Vitis vinifera Reticulon-like protein (VIT_15s0046g01760)

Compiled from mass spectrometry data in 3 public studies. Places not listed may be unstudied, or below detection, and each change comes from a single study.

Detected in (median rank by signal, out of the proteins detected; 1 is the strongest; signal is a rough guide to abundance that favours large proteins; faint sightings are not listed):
- leaf petiole: rank 210 of 3900 (1 study)
- leaf petiole (Vitis vinifera with Grapevine red blotch virus): rank 220 of 4000 (1 study)
- berry mesocarp: rank 140 of 1400 (1 study)
- berry skin: rank 240 of 1000 (1 study)
- berry skin (Vitis vinifera with Vitis berlandieri with Vitis riparia): rank 300 of 1000 (1 study)
- young leaf: rank 550 of 2400 (1 study)
- young leaf (Vitis vinifera with Grapevine red blotch virus): rank 590 of 2400 (1 study)
- leaf (Vitis vinifera with Grapevine red blotch virus): rank 740 of 3000 (1 study)
- leaf: rank 720 of 2900 (1 study)